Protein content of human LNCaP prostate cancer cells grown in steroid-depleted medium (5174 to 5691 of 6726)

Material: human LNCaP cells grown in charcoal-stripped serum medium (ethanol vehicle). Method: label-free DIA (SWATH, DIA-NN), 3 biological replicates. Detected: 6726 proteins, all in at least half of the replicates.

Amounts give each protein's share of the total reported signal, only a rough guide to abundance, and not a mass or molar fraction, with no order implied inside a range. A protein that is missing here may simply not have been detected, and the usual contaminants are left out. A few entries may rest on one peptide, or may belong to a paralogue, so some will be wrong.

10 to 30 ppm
ACAD10, Acyl-CoA dehydrogenase family member 10
ACOT11, Acyl-coenzyme A thioesterase 11
ACTR5, Actin-related protein 5
ACTR6, Actin-related protein 6
ACTR8, Actin-related protein 8
AEBP2, Zinc finger protein AEBP2
AFDN, Afadin
AGFG2, Arf-GAP domain and FG repeat-containing protein 2
AGO3, Protein argonaute-3
AGRN, Agrin
AKAP11, A-kinase anchor protein 11
AKAP13, A-kinase anchor protein 13
AKTIP, AKT-interacting protein
ALKBH7, Alpha-ketoglutarate-dependent dioxygenase alkB homolog 7, mitochondrial
ANAPC16, Anaphase-promoting complex subunit 16
ANAPC2, Anaphase-promoting complex subunit 2
ANKH, Mineralization regulator ANKH
ANKMY2, Ankyrin repeat and MYND domain-containing protein 2
ANKRD27, Ankyrin repeat domain-containing protein 27
ANKS1A, Ankyrin repeat and SAM domain-containing protein 1A
AP4M1, AP-4 complex subunit mu-1
ARHGAP12, Rho GTPase-activating protein 12
ARHGEF11, Rho guanine nucleotide exchange factor 11
ARID1B, AT-rich interactive domain-containing protein 1B
ARID4B, AT-rich interactive domain-containing protein 4B
ARRDC1, Arrestin domain-containing protein 1
ARSB, Arylsulfatase B
ATF7, Cyclic AMP-dependent transcription factor ATF-7
ATG101, Autophagy-related protein 101
ATG16L1, Autophagy-related protein 16-1
ATG2B, Autophagy-related protein 2 homolog B
ATG4C, Cysteine protease ATG4C
ATG5, Autophagy protein 5
ATPSCKMT, ATP synthase subunit C lysine N-methyltransferase
ATRN, Attractin
B2M, Beta-2-microglobulin
BACC1, BPTF-associated chromatin complex component 1
BAZ2A, Bromodomain adjacent to zinc finger domain protein 2A
BCAS3, BCAS3 microtubule associated cell migration factor
BCL9L, B-cell CLL/lymphoma 9-like protein
BECN1, Beclin-1
BHLHA15, Class A basic helix-loop-helix protein 15
BLTP3A, Bridge-like lipid transfer protein family member 3A
BNIP2, BCL2/adenovirus E1B 19 kDa protein-interacting protein 2
BNIP3L, BCL2/adenovirus E1B 19 kDa protein-interacting protein 3-like
BRCC3, Lys-63-specific deubiquitinase BRCC36
BRI3, Membrane protein BRI3
BTG1, Protein BTG1
BUB1B, Mitotic checkpoint serine/threonine-protein kinase BUB1 beta
C18orf32, UPF0729 protein C18orf32
C19orf12, Protein C19orf12
C19orf47, Uncharacterized protein C19orf47
C2CD2L, Phospholipid transfer protein C2CD2L
C2CD5, C2 domain-containing protein 5
C3orf33, Protein C3orf33
C9orf72, Guanine nucleotide exchange factor C9orf72
CABIN1, Calcineurin-binding protein cabin-1
CALCOCO2, Calcium-binding and coiled-coil domain-containing protein 2
CAMK1, Calcium/calmodulin-dependent protein kinase type 1
CAMKK2, Calcium/calmodulin-dependent protein kinase kinase 2
CAMSAP2, Calmodulin-regulated spectrin-associated protein 2
CAPN7, Calpain-7
CARD19, Caspase recruitment domain-containing protein 19
CARMIL1, F-actin-uncapping protein LRRC16A
CASTOR1, Cytosolic arginine sensor for mTORC1 subunit 1
CBL, E3 ubiquitin-protein ligase CBL
CBR3, Carbonyl reductase [NADPH] 3
CCDC117, Coiled-coil domain-containing protein 117
CCDC186, Coiled-coil domain-containing protein 186
CCDC97, Coiled-coil domain-containing protein 97
CDC42BPA, Serine/threonine-protein kinase MRCK alpha
CDCA3, Cell division cycle-associated protein 3
CDCA7L, Cell division cycle-associated 7-like protein
CDK5RAP1, Mitochondrial tRNA methylthiotransferase CDK5RAP1
CDK5RAP2, CDK5 regulatory subunit-associated protein 2
CDKN1B, Cyclin-dependent kinase inhibitor 1B
CDS1, Phosphatidate cytidylyltransferase 1
CDS2, Phosphatidate cytidylyltransferase 2
CDYL, Chromodomain Y-like protein
CEP170, Centrosomal protein of 170 kDa
CEP170B, Centrosomal protein of 170 kDa protein B
CEP41, Centrosomal protein of 41 kDa
CEP43, Centrosomal protein 43
CEP76, Centrosomal protein of 76 kDa
CHCHD6, MICOS complex subunit MIC25
CHKA, Choline kinase alpha
CHPF2, Chondroitin sulfate glucuronyltransferase
CHSY1, Chondroitin sulfate synthase 1
CIAO2B, Cytosolic iron-sulfur assembly component 2B
CIB1, Calcium and integrin-binding protein 1
CKAP2, Cytoskeleton-associated protein 2
CLK3, Dual specificity protein kinase CLK3
CLMN, Calmin
CLN8, Protein CLN8
CMTM6, CKLF-like MARVEL transmembrane domain-containing protein 6
CNNM3, Metal transporter CNNM3
CNOT4, CCR4-NOT transcription complex subunit 4
CNOT6L, CCR4-NOT transcription complex subunit 6-like
COMMD1, COMM domain-containing protein 1
COMMD3, COMM domain-containing protein 3
COMMD6, COMM domain-containing protein 6
COQ5, 2-methoxy-6-polyprenyl-1,4-benzoquinol methylase, mitochondrial
COQ7, NADPH-dependent 3-demethoxyubiquinone 3-hydroxylase, mitochondrial
COQ8B, Atypical kinase COQ8B, mitochondrial
CPEB4, Cytoplasmic polyadenylation element-binding protein 4
CRBN, Protein cereblon
CREBBP, CREB-binding protein
CREG1, Protein CREG1
CRLF3, Cytokine receptor-like factor 3
CSNK1E, Casein kinase I isoform epsilon
CTCF, Transcriptional repressor CTCF
CTU1, Cytoplasmic tRNA 2-thiolation protein 1
CXXC1, CXXC-type zinc finger protein 1
CYB5D2, Neuferricin
CYFIP2, Cytoplasmic FMR1-interacting protein 2
DAGLB, Diacylglycerol lipase-beta
DCAF1, DDB1- and CUL4-associated factor 1
DCP1B, mRNA-decapping enzyme 1B
DCUN1D4, DCN1-like protein 4
DDA1, DET1- and DDB1-associated protein 1
DDHD2, Triacylglycerol hydrolase DDHD2
DDX19B, ATP-dependent RNA helicase DDX19B
DENND6A, Protein DENND6A
DGAT1, Diacylglycerol O-acyltransferase 1
DGCR8, Microprocessor complex subunit DGCR8
DGKA, Diacylglycerol kinase alpha
DGKE, Diacylglycerol kinase epsilon
DHRS11, Dehydrogenase/reductase SDR family member 11
DHX33, ATP-dependent RNA helicase DHX33
DICER1, Endoribonuclease Dicer
DIP2A, Disco-interacting protein 2 homolog A
DMAC1, Distal membrane-arm assembly complex protein 1
DMXL2, DmX-like protein 2
DNAH8, Dynein axonemal heavy chain 8
DNAJC15, DnaJ homolog subfamily C member 15
DNAJC21, DnaJ homolog subfamily C member 21
DNMT3A, DNA (cytosine-5)-methyltransferase 3A
DNTTIP1, Deoxynucleotidyltransferase terminal-interacting protein 1
DPH6, Diphthine--ammonia ligase
DPP8, Dipeptidyl peptidase 8
DROSHA, Ribonuclease 3
DYRK1A, Dual specificity tyrosine-phosphorylation-regulated kinase 1A
E2F4, Transcription factor E2F4
EEF1AKMT2, EEF1A lysine methyltransferase 2
EEF2K, Eukaryotic elongation factor 2 kinase
EIF4EBP1, Eukaryotic translation initiation factor 4E-binding protein 1
EIF4ENIF1, Eukaryotic translation initiation factor 4E transporter
ELL, RNA polymerase II elongation factor ELL
ENGASE, Cytosolic endo-beta-N-acetylglucosaminidase
ENTPD5, Nucleoside diphosphate phosphatase ENTPD5
EPB41L5, Band 4.1-like protein 5
ERBIN, Erbin
ERCC1, DNA excision repair protein ERCC-1
ERLEC1, Endoplasmic reticulum lectin 1
EXTL2, Exostosin-like 2
FAM111A, Serine protease FAM111A
FAM117B, Protein FAM117B
FAM118B, Protein FAM118B
FAM234A, Protein FAM234A
FAM234B, Protein FAM234B
FAM241A, Uncharacterized protein FAM241A
FAM83F, Protein FAM83F
FARP2, FERM, ARHGEF and pleckstrin domain-containing protein 2
FARS2, Phenylalanine--tRNA ligase, mitochondrial
FASTKD1, FAST kinase domain-containing protein 1, mitochondrial
FBXL17, F-box/LRR-repeat protein 17
FBXL6, F-box/LRR-repeat protein 6
FBXO21, F-box only protein 21
FBXO9, F-box only protein 9
FBXW9, F-box/WD repeat-containing protein 9
FDX2, Ferredoxin-2, mitochondrial
FEM1B, Protein fem-1 homolog B
FHIP1B, FHF complex subunit HOOK-interacting protein 1B
FLCN, Folliculin
FOXO3, Forkhead box protein O3
FOXRED2, FAD-dependent oxidoreductase domain-containing protein 2
FSAF1, 40S small subunit processome assembly factor 1
GATA2, Endothelial transcription factor GATA-2
GATC, Glutamyl-tRNA(Gln) amidotransferase subunit C, mitochondrial
GCLC, Glutamate--cysteine ligase catalytic subunit
GCNT2, N-acetyllactosaminide beta-1,6-N-acetylglucosaminyl-transferase
GDPGP1, GDP-D-glucose phosphorylase 1
GFOD2, Glucose-fructose oxidoreductase domain-containing protein 2
GIGYF1, GRB10-interacting GYF protein 1
GLYATL1, Glycine N-acyltransferase-like protein 1
GNPAT, Dihydroxyacetone phosphate acyltransferase
GPR108, Protein GPR108
GPRASP2, G-protein coupled receptor-associated sorting protein 2
GRTP1, Growth hormone-regulated TBC protein 1
GSKIP, GSK3B-interacting protein
GTF3A, Transcription factor IIIA
GTSE1, G2 and S phase-expressed protein 1
GXYLT1, Glucoside xylosyltransferase 1
HABP4, Intracellular hyaluronan-binding protein 4
HAUS1, HAUS augmin-like complex subunit 1
HAUS2, HAUS augmin-like complex subunit 2
HCFC2, Host cell factor 2
HEATR5B, HEAT repeat-containing protein 5B
HEMK2, Methyltransferase HEMK2
HERC3, Probable E3 ubiquitin-protein ligase HERC3
HERPUD1, Homocysteine-responsive endoplasmic reticulum-resident ubiquitin-like domain member 1 protein
HIF1AN, Hypoxia-inducible factor 1-alpha inhibitor
HJURP, Holliday junction recognition protein
HLCS, Biotin--protein ligase
HMBOX1, Homeobox-containing protein 1
HMGCR, 3-hydroxy-3-methylglutaryl-coenzyme A reductase
HSCB, Iron-sulfur cluster co-chaperone protein HscB
HSPA1L, Heat shock 70 kDa protein 1-like
IGSF8, Immunoglobulin superfamily member 8
IKBIP, Inhibitor of nuclear factor kappa-B kinase-interacting protein
IKBKG, NF-kappa-B essential modulator
IL17RA, Interleukin-17 receptor A
INPP5A, Inositol polyphosphate-5-phosphatase A
IQSEC1, IQ motif and SEC7 domain-containing protein 1
ISYNA1, Inositol-3-phosphate synthase 1
ITM2C, Integral membrane protein 2C
ITSN1, Intersectin-1
IVNS1ABP, Influenza virus NS1A-binding protein
KANK2, KN motif and ankyrin repeat domain-containing protein 2
KATNB1, Katanin p80 WD40 repeat-containing subunit B1
KCMF1, E3 ubiquitin-protein ligase KCMF1
KCTD18, BTB/POZ domain-containing protein KCTD18
KDELR1, ER lumen protein-retaining receptor 1
KDM4A, Lysine-specific demethylase 4A
KDM5A, Lysine-specific demethylase 5A
KIAA0930, Uncharacterized protein KIAA0930
KIAA1671, Uncharacterized protein KIAA1671
KIF13B, Kinesin-like protein KIF13B
KIF15, Kinesin-like protein KIF15
KIF1B, Kinesin-like protein KIF1B
KIF3B, Kinesin-like protein KIF3B
KIFAP3, Kinesin-associated protein 3
KLC3, Kinesin light chain 3
KLHL11, Kelch-like protein 11
KLHL22, Kelch-like protein 22
KLHL9, Kelch-like protein 9
KMT2A, Histone-lysine N-methyltransferase 2A
KRTCAP3, Keratinocyte-associated protein 3
LAMA5, Laminin subunit alpha-5
LATS1, Serine/threonine-protein kinase LATS1
LDLRAP1, Low density lipoprotein receptor adapter protein 1
LENG8, Leukocyte receptor cluster member 8
LIG4, DNA ligase 4
LIMK2, LIM domain kinase 2
LIN54, Protein lin-54 homolog
LITAF, Lipopolysaccharide-induced tumor necrosis factor-alpha factor
LLGL2, LLGL scribble cell polarity complex component 2
LMBRD2, G-protein coupled receptor-associated protein LMBRD2
LRRC26, Leucine-rich repeat-containing protein 26
LRRC8A, Volume-regulated anion channel subunit LRRC8A
LRRC8E, Volume-regulated anion channel subunit LRRC8E
LUZP1, Leucine zipper protein 1
MADD, MAP kinase-activating death domain protein
MAF1, Repressor of RNA polymerase III transcription MAF1 homolog
MAGED1, Melanoma-associated antigen D1
MAN1A2, Mannosyl-oligosaccharide 1,2-alpha-mannosidase IB
MAN2B2, Epididymis-specific alpha-mannosidase
MAP3K4, Mitogen-activated protein kinase kinase kinase 4
MAP4K5, Mitogen-activated protein kinase kinase kinase kinase 5
MAPKAPK3, MAP kinase-activated protein kinase 3
MAPRE2, Microtubule-associated protein RP/EB family member 2
MARF1, Meiosis regulator and mRNA stability factor 1
MBD1, Methyl-CpG-binding domain protein 1
MED15, Mediator of RNA polymerase II transcription subunit 15
MEF2D, Myocyte-specific enhancer factor 2D
MEN1, Menin
METTL8, tRNA N(3)-cytidine methyltransferase METTL8, mitochondrial
MFN1, Mitofusin-1
MGRN1, E3 ubiquitin-protein ligase MGRN1
MICALL1, MICAL-like protein 1
MICU1, Calcium uptake protein 1, mitochondrial
MICU2, Calcium uptake protein 2, mitochondrial
MIER1, Mesoderm induction early response protein 1
MKLN1, Muskelin
MMACHC, Cyanocobalamin reductase / alkylcobalamin dealkylase
MOSPD2, Motile sperm domain-containing protein 2
MPC1, Mitochondrial pyruvate carrier 1
MPP2, MAGUK p55 subfamily member 2
MPV17, Mitochondrial inner membrane protein Mpv17
MRFAP1, MORF4 family-associated protein 1
MRM1, rRNA methyltransferase 1, mitochondrial
MRPL30, Large ribosomal subunit protein uL30m
MT-ND3, NADH-ubiquinone oxidoreductase chain 3
MTERF3, Transcription termination factor 3, mitochondrial
MTFR1L, Mitochondrial fission regulator 1-like
MTMR12, Myotubularin-related protein 12
MVD, Diphosphomevalonate decarboxylase
MYO3B, Myosin-IIIb
MYO5A, Unconventional myosin-Va
NAALADL2, Inactive N-acetylated-alpha-linked acidic dipeptidase-like protein 2
NADK, NAD kinase
NAPB, Beta-soluble NSF attachment protein
NBEAL2, Neurobeachin-like protein 2
NCK2, Cytoplasmic protein NCK2
NCKIPSD, NCK-interacting protein with SH3 domain
NDUFA3, NADH dehydrogenase [ubiquinone] 1 alpha subcomplex subunit 3
NDUFAB1, Acyl carrier protein, mitochondrial
NECTIN1, Nectin-1
NF2, Merlin
NFAT5, Nuclear factor of activated T-cells 5
NFIB, Nuclear factor 1 B-type
NIPA1, Magnesium transporter NIPA1
NIPBL, Nipped-B-like protein
NME6, Nucleoside diphosphate kinase 6
NOL8, Nucleolar protein 8
NPEPL1, Probable aminopeptidase NPEPL1
NRDE2, Nuclear exosome regulator NRDE2
NSD3, Histone-lysine N-methyltransferase NSD3
NSMCE1, Non-structural maintenance of chromosomes element 1 homolog
NUDT18, 8-oxo-dGDP phosphatase NUDT18
OC90, Otoconin-90
OGFOD3, 2-oxoglutarate and iron-dependent oxygenase domain-containing protein 3
ORC2, Origin recognition complex subunit 2
OSBPL5, Oxysterol-binding protein-related protein 5
OTUD4, OTU domain-containing protein 4
P3H4, Endoplasmic reticulum protein SC65
PACSIN1, Protein kinase C and casein kinase substrate in neurons protein 1
PARP16, Protein mono-ADP-ribosyltransferase PARP16
PAXIP1, PAX-interacting protein 1
PDE6D, Retinal rod rhodopsin-sensitive cGMP 3',5'-cyclic phosphodiesterase subunit delta
PET100, Protein PET100 homolog, mitochondrial
PFKFB3, 6-phosphofructo-2-kinase/fructose-2,6-bisphosphatase 3
PGAP2, Acyltransferase PGAP2
PGS1, CDP-diacylglycerol--glycerol-3-phosphate 3-phosphatidyltransferase, mitochondrial
PHF12, PHD finger protein 12
PHKA2, Phosphorylase b kinase regulatory subunit alpha, liver isoform
PIP4P1, Type 1 phosphatidylinositol 4,5-bisphosphate 4-phosphatase
PIP4P2, Type 2 phosphatidylinositol 4,5-bisphosphate 4-phosphatase
PLA2G12A, Group XIIA secretory phospholipase A2
PMM1, Phosphomannomutase 1
POC1B, POC1 centriolar protein homolog B
POLE4, DNA polymerase epsilon subunit 4
POLR1H, DNA-directed RNA polymerase I subunit RPA12
POM121, Nuclear envelope pore membrane protein POM 121
PPIP5K2, Inositol hexakisphosphate and diphosphoinositol-pentakisphosphate kinase 2
PPT2, Lysosomal thioesterase PPT2
PRCC, Proline-rich protein PRCC
PRMT7, Protein arginine N-methyltransferase 7
PRNP, Major prion protein
PRPF18, Pre-mRNA-splicing factor 18
PRPF39, Pre-mRNA-processing factor 39
PRR15L, Proline-rich protein 15-like protein
PRXL2B, Prostamide/prostaglandin F synthase
PTGFR, Prostaglandin F2-alpha receptor
PTTG1, Securin
PUSL1, tRNA pseudouridine synthase-like 1
PYGO2, Pygopus homolog 2
QPCTL, Glutaminyl-peptide cyclotransferase-like protein
R3HDM4, R3H domain-containing protein 4
RAB4B, Ras-related protein Rab-4B
RABEP2, Rab GTPase-binding effector protein 2
RABGEF1, Rab5 GDP/GTP exchange factor
RAD1, Cell cycle checkpoint protein RAD1
RAD17, Cell cycle checkpoint protein RAD17
RAD51C, DNA repair protein RAD51 homolog 3
RAI1, Retinoic acid-induced protein 1
RBFA, Putative ribosome-binding factor A, mitochondrial
RBKS, Ribokinase
RBM6, RNA-binding protein 6
RDH10, Retinol dehydrogenase 10
RHBDD1, Rhomboid-related protein 4
RHBDD3, Rhomboid domain-containing protein 3
RILPL1, RILP-like protein 1
RIOK1, Serine/threonine-protein kinase RIO1
RIPK1, Receptor-interacting serine/threonine-protein kinase 1
RMC1, Regulator of MON1-CCZ1 complex
RMND5A, E3 ubiquitin-protein transferase RMND5A
RNF167, E3 ubiquitin-protein ligase RNF167
RNF169, E3 ubiquitin-protein ligase RNF169
RNF25, E3 ubiquitin-protein ligase RNF25
RNF31, E3 ubiquitin-protein ligase RNF31
RPP21, Ribonuclease P protein subunit p21
RPUSD2, Pseudouridylate synthase RPUSD2
RREB1, Ras-responsive element-binding protein 1
RRP36, Ribosomal RNA processing protein 36 homolog
RSBN1, Lysine-specific demethylase 9
SALL1, Sal-like protein 1
SAMD4B, Protein Smaug homolog 2
SBF1, Myotubularin-related protein 5
SCYL3, Protein-associating with the carboxyl-terminal domain of ezrin
SDF2, Stromal cell-derived factor 2
SECISBP2L, Selenocysteine insertion sequence-binding protein 2-like
SELENOF, Selenoprotein F
SERINC1, Serine incorporator 1
SERINC3, Serine incorporator 3
SEZ6L2, Seizure 6-like protein 2
SFSWAP, Splicing factor, suppressor of white-apricot homolog
SFXN5, Sideroflexin-5
SLAIN1, SLAIN motif-containing protein 1
SLC12A9, Solute carrier family 12 member 9
SLC25A29, Mitochondrial basic amino acids transporter
SLC25A40, Mitochondrial glutathione transporter SLC25A40
SLC25A51, Mitochondrial nicotinamide adenine dinucleotide transporter SLC25A51
SLC27A1, Long-chain fatty acid transport protein 1
SLC35A3, UDP-N-acetylglucosamine transporter
SLC35C1, GDP-fucose transporter 1
SLC35F6, Solute carrier family 35 member F6
SLC38A10, Solute carrier family 38 member 10
SLC43A1, Large neutral amino acids transporter small subunit 3
SLC49A4, Solute carrier family 49 member 4
SLC5A6, Sodium-dependent multivitamin transporter
SLC6A8, Sodium- and chloride-dependent creatine transporter 1
SLC6A9, Sodium- and chloride-dependent glycine transporter 1
SLC7A6OS, Probable RNA polymerase II nuclear localization protein SLC7A6OS
SMARCA2, SWI/SNF-related matrix-associated actin-dependent regulator of chromatin subfamily A member 2
SMC6, Structural maintenance of chromosomes protein 6
SMG1, Serine/threonine-protein kinase SMG1
SMG5, Nonsense-mediated mRNA decay factor SMG5
SMG9, Nonsense-mediated mRNA decay factor SMG9
SMPD2, Sphingomyelin phosphodiesterase 2
SMPDL3A, Cyclic GMP-AMP phosphodiesterase SMPDL3A
SNF8, Vacuolar-sorting protein SNF8
SNIP1, Smad nuclear-interacting protein 1
SNTA1, Alpha-1-syntrophin
SNX18, Sorting nexin-18
SNX29, Sorting nexin-29
SORL1, Sortilin-related receptor
SPATS2, Spermatogenesis-associated serine-rich protein 2
SPICE1, Spindle and centriole-associated protein 1
SPNS1, Protein spinster homolog 1
SPPL2B, Signal peptide peptidase-like 2B
SREBF2, Sterol regulatory element-binding protein 2
ST14, Suppressor of tumorigenicity 14 protein
STAG1, Cohesin subunit SA-1
STAT2, Signal transducer and activator of transcription 2
STEAP1B, STEAP family member 1B
STIM2, Stromal interaction molecule 2
STK38L, Serine/threonine-protein kinase 38-like
STK4, Serine/threonine-protein kinase 4
STRN, Striatin
STX10, Syntaxin-10
STX16, Syntaxin-16
STXBP4, Syntaxin-binding protein 4
SYNJ1, Synaptojanin-1
TAF12, Transcription initiation factor TFIID subunit 12
TAP2, Antigen peptide transporter 2
TASOR, Protein TASOR
TASOR2, Protein TASOR 2
TATDN3, Deoxyribonuclease TATDN3
TBC1D1, TBC1 domain family member 1
TBC1D10A, TBC1 domain family member 10A
TBC1D20, TBC1 domain family member 20
TBL1X, F-box-like/WD repeat-containing protein TBL1X
TEAD1, Transcriptional enhancer factor TEF-1
TFDP1, Transcription factor Dp-1
TGOLN2, Trans-Golgi network integral membrane protein 2
TIMM8A, Mitochondrial import inner membrane translocase subunit Tim8 A
TJAP1, Tight junction-associated protein 1
TLK1, Serine/threonine-protein kinase tousled-like 1
TMCO4, Transmembrane and coiled-coil domain-containing protein 4
TMEM101, Transmembrane protein 101
TMEM120A, Transmembrane protein 120A
TMEM131, Transmembrane protein 131
TMEM135, Transmembrane protein 135
TMEM141, Transmembrane protein 141
TMEM222, Transmembrane protein 222
TMEM237, Transmembrane protein 237
TMEM35B, Transmembrane protein 35B
TMEM63B, Mechanosensitive cation channel TMEM63B
TMEM87B, Transmembrane protein 87B
TMEM9B, Transmembrane protein 9B
TNFRSF10D, Tumor necrosis factor receptor superfamily member 10D
TOR2A, Torsin-2A
TP53BP2, Apoptosis-stimulating of p53 protein 2
TRAPPC12, Trafficking protein particle complex subunit 12
TRAPPC9, Trafficking protein particle complex subunit 9
TRIM36, E3 ubiquitin-protein ligase TRIM36
TRIO, Triple functional domain protein
TRMT61B, tRNA (adenine(58)-N(1))-methyltransferase, mitochondrial
TSC2, Tuberin
TTC12, Tetratricopeptide repeat protein 12
TTC13, Tetratricopeptide repeat protein 13
TTC21B, Tetratricopeptide repeat protein 21B
TTC7B, Tetratricopeptide repeat protein 7B
TTPAL, Alpha-tocopherol transfer protein-like
TUBGCP5, Gamma-tubulin complex component 5
TUFT1, Tuftelin
TYW3, tRNA wybutosine-synthesizing protein 3 homolog
UBE2F, NEDD8-conjugating enzyme UBE2F
UBL7, Ubiquitin-like protein 7
UFSP1, Ufm1-specific protease 1
UGT2B15, UDP-glucuronosyltransferase 2B15
UNC79, Protein unc-79 homolog
USP34, Ubiquitin carboxyl-terminal hydrolase 34
USP4, Ubiquitin carboxyl-terminal hydrolase 4
USP46, Ubiquitin carboxyl-terminal hydrolase 46
USP54, Ubiquitin carboxyl-terminal hydrolase 54
UXT, Protein UXT
VCY, Testis-specific basic protein Y 1
VPS50, Syndetin
VPS8, Vacuolar protein sorting-associated protein 8 homolog
WAPL, Wings apart-like protein homolog
WDR20, WD repeat-containing protein 20
WDR44, WD repeat-containing protein 44
WDR45, WD repeat domain phosphoinositide-interacting protein 4
WDR59, GATOR2 complex protein WDR59
WWP2, NEDD4-like E3 ubiquitin-protein ligase WWP2
XRCC4, DNA repair protein XRCC4
XXYLT1, Xyloside xylosyltransferase 1
YEATS2, YEATS domain-containing protein 2
ZBTB8OS, Protein archease
ZC2HC1A, Zinc finger C2HC domain-containing protein 1A
ZC3H18, Zinc finger CCCH domain-containing protein 18
ZCCHC4, rRNA N(6)-adenosine-methyltransferase ZCCHC4
ZCRB1, Zinc finger CCHC-type and RNA-binding motif-containing protein 1
ZDHHC17, Palmitoyltransferase ZDHHC17
ZFAND3, AN1-type zinc finger protein 3
ZFAND5, AN1-type zinc finger protein 5
ZFP91, E3 ubiquitin-protein ligase ZFP91
ZFY/ZFX, Zinc finger Y-chromosomal protein
ZFYVE26, Zinc finger FYVE domain-containing protein 26
ZHX3, Zinc fingers and homeoboxes protein 3
ZNF217, Zinc finger protein 217
ZNF384, Zinc finger protein 384
ZNF460, Zinc finger protein 460
ZNF512B, Zinc finger protein 512B
ZNF609, Zinc finger protein 609
ZNF800, Zinc finger protein 800